**Adenylosuccinate lyase (LOC100801575) in Glycine max**

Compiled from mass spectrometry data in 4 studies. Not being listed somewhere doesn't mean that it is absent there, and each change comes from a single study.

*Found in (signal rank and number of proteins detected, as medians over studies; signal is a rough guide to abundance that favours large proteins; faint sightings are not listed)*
- leaf	rank 1400 of 7200 (1 study)
- root	rank 2000 of 5500 (1 study)
- alternative protein food	rank 2300 of 4300 (1 study)
- seed	rank 2100 of 3500 (1 study)